## Radial artery plasma metabolites at peak exercise versus rest in people with connective tissue disease and suspected or confirmed pulmonary arterial hypertension

Systemic arterial plasma was drawn through a radial artery line from adults with connective tissue disease and suspected or confirmed pulmonary arterial hypertension. Samples were taken at rest and at symptom-limited peak exercise on a cycle ergometer during right heart catheterization. Radial artery blood has passed through the lungs and reflects what is being delivered to the body's tissues.

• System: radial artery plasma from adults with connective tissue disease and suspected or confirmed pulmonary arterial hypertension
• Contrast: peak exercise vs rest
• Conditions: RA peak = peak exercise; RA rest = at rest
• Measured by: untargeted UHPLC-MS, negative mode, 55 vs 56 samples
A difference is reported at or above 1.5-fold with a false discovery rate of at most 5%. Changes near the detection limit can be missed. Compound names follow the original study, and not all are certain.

Of 65 compounds compared, 5 were higher and none lower in “RA peak” than in “RA rest”.

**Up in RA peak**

| name | fold |
| --- | --- |
| Lactic acid | 3.8-fold |
| Succinic acid | 2.4-fold |
| Pyruvic acid | 2.2-fold |
| Fumaric acid | 1.6-fold |
| Malic acid | 1.6-fold |

At peak exercise, arterial lactate, pyruvate, succinate, fumarate and malate are higher than at rest. This mirrors the pattern in mixed venous blood, so the changes reflect whole-body exercise metabolism more than anything specific to the lung vessels.